Hydroxyphenyllactic acid

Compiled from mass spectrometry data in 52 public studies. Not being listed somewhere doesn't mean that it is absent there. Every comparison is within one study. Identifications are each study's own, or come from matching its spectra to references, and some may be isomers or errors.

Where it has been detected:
* blood serum (Homo sapiens) — 6 studies
* blood plasma (Homo sapiens) — 4 studies
* urine (Homo sapiens) — 3 studies
* blood serum (Mus musculus) — 3 studies
* liver (Mus musculus) — 3 studies
* feces (Mus musculus) — 2 studies
* blood plasma (Canis lupus familiaris) — 1 study
* feces (Canis lupus familiaris) — 1 study
* hemolymph (Cherax tenuimanus) — 1 study
* larva (Danio rerio) — 1 study
* cultured cells (Escherichia coli) — 1 study
* PLC cells (Homo sapiens) — 1 study
* keratinocytes (Homo sapiens) — 1 study
* melanoma cells (Homo sapiens) — 1 study
* fibroblasts (Homo sapiens) — 1 study
* HaCaT cells (Homo sapiens) — 1 study
* HOG cells (Homo sapiens) — 1 study
* saliva (Homo sapiens) — 1 study
* feces (Homo sapiens) — 1 study
* blood (Homo sapiens) — 1 study
* skin-derived cells (Homo sapiens) — 1 study
* U2OS cells (Homo sapiens) — 1 study
* lymphoblastoid cells (Homo sapiens) — 1 study
* HEK293T cells (Homo sapiens) — 1 study
* IMR-90 cells (Homo sapiens) — 1 study
* iPSC-derived forebrain neurons (Homo sapiens) — 1 study
* iPSC-derived forebrain excitatory neurons (Homo sapiens) — 1 study
* silage (Medicago sativa) — 1 study
* cecal contents (Mus musculus) — 1 study
* cecal contents (Mus musculus with Bacteroides thetaiotaomicron with Collinsella aerofaciens with Eubacterium rectale with Parabacteroides distasonis with Edwardsiella tarda) — 1 study
* cecal contents (Mus musculus with Bacteroides thetaiotaomicron with Collinsella aerofaciens with Eubacterium rectale with Parabacteroides distasonis with Edwardsiella tarda with Clostridium sporogenes) — 1 study
* feces (Mus musculus with Bacteroides thetaiotaomicron with Collinsella aerofaciens with Eubacterium rectale with Parabacteroides distasonis with Edwardsiella tarda) — 1 study
* feces (Mus musculus with Bacteroides thetaiotaomicron with Collinsella aerofaciens with Eubacterium rectale with Parabacteroides distasonis with Edwardsiella tarda with Clostridium sporogenes) — 1 study
* urine (Mus musculus) — 1 study
* urine (Mus musculus with Bacteroides thetaiotaomicron with Collinsella aerofaciens with Eubacterium rectale with Parabacteroides distasonis with Edwardsiella tarda) — 1 study
* urine (Mus musculus with Bacteroides thetaiotaomicron with Collinsella aerofaciens with Eubacterium rectale with Parabacteroides distasonis with Edwardsiella tarda with Clostridium sporogenes) — 1 study
* cecal contents (Mus musculus with Bacteroides thetaiotaomicron) — 1 study
* cecal contents (Mus musculus with Clostridium sporogenes) — 1 study
* feces (Mus musculus with Bacteroides thetaiotaomicron) — 1 study
* feces (Mus musculus with Clostridium sporogenes) — 1 study
* blood serum (Mus musculus with Bacteroides thetaiotaomicron with Collinsella aerofaciens with Eubacterium rectale with Parabacteroides distasonis with Edwardsiella tarda) — 1 study
* blood serum (Mus musculus with Bacteroides thetaiotaomicron with Collinsella aerofaciens with Eubacterium rectale with Parabacteroides distasonis with Edwardsiella tarda with Clostridium sporogenes) — 1 study
* urine (Mus musculus with Citrobacter portucalensis) — 1 study
* CD4+ T cells (Mus musculus) — 1 study
* Fh1fl/fl cells (Mus musculus) — 1 study
* Fh1-/- cells (Mus musculus) — 1 study
* heart ventricle (Mus musculus) — 1 study
* skeletal muscle (Mus musculus) — 1 study
* subcutaneous adipose tissue (Mus musculus) — 1 study
* cerebral cortex (Mus musculus) — 1 study
* bone marrow-derived macrophages (Mus musculus) — 1 study
* blood plasma (Mus musculus) — 1 study
* amygdala (Mus musculus) — 1 study
* feces (Mus musculus with Limosilactobacillus reuteri) — 1 study
* gastrocnemius muscle (Mus musculus) — 1 study
* extensor digitorum longus muscle (Mus musculus) — 1 study
* soleus muscle (Mus musculus) — 1 study
* blood plasma (Rattus norvegicus) — 1 study
* hippocampus (Rattus norvegicus) — 1 study
* gastrocnemius muscle (Rattus norvegicus) — 1 study
* lung (Rattus norvegicus) — 1 study
* liver (Rattus norvegicus) — 1 study
* brown adipose tissue (Rattus norvegicus) — 1 study
* white adipose tissue (Rattus norvegicus) — 1 study
* cerebrospinal fluid (Rattus norvegicus) — 1 study
* kidney (Rattus norvegicus) — 1 study
* heart (Rattus norvegicus) — 1 study
* cerebral cortex (Rattus norvegicus) — 1 study

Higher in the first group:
* blood plasma of untrained adult men in the sprint-interval exercise arm | 3 h after sprint-interval exercise vs before exercise | 1.6-fold (n=10)
* cecal contents of adult male Swiss Webster mice | five-member bacterial community vs germ-free | 3.7-fold (n=9)
* cecal contents of adult male Swiss Webster mice | six-member bacterial community vs germ-free | 1.6-fold (n=9)
* cecal contents of adult male Swiss Webster mice | Bacteroides thetaiotaomicron mono-colonization vs germ-free | 11-fold (n=4)
* cecal contents of adult male Swiss Webster mice | Clostridium sporogenes mono-colonization vs germ-free | 7.2-fold (n=4)
* human cultured cells stably transduced with lentivirus | Noxa knockdown vs control lentivirus | 2.3-fold (n=3)
* feces of adult male Swiss Webster mice | Bacteroides thetaiotaomicron mono-colonization vs germ-free | 11-fold (n=4)
* feces of adult male Swiss Webster mice | Clostridium sporogenes mono-colonization vs germ-free | 58-fold (n=4)
* feces of female C57BL/6J mice bearing subcutaneous tumors | high-cellulose purified diet vs low-fiber purified diet, both with anti-PD-1 | 3.1-fold (n=6)
* feces of female C57BL/6J mice bearing subcutaneous tumors | high-cellulose purified diet with 1.9% inulin vs low-fiber purified diet, both with anti-PD-1 | 2.2-fold (n=6)
* whole 7-day-old zebrafish larvae | ndufs2-/- vs wild type | 16-fold (n=3)
* urine of adult male Swiss Webster mice | five-member bacterial community vs germ-free | 5.1-fold (n=3)
* urine of adult male Swiss Webster mice | six-member bacterial community vs germ-free | 1.9-fold (n=3)

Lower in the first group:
* blood plasma of untrained adult men in the sprint-interval exercise arm | immediately after sprint-interval exercise vs before exercise | 2.5-fold (n=10)
* cerebral cortex of 6-9 week old mice | 24 h fasting vs fed, in wild-type mice | 1.8-fold (n=10)
* cerebral cortex of 6-9 week old mice | 24 h fasting vs fed, in neuron-specific Depdc5 knockout mice | 2-fold (n=10)
* feces of 8-week-old male C57BL/6 mice | DSS plus GOS and L. reuteri vs DSS alone | 3.8-fold (n=6)
* human HEK293T cells | SDHB knockout vs wild type | 1.7-fold (n=6)
* human HOG oligodendroglioma cells expressing empty vector | BAY 2402234 vs DMSO, in empty-vector cells | 3.6-fold (n=8)
* human HOG oligodendroglioma cells expressing IDH1 R132H | BAY 2402234 vs DMSO, in IDH1 R132H cells | 2.2-fold (n=8)
* human OVCAR-5 cells | carboplatin-resistant vs parental | 2-fold (n=3)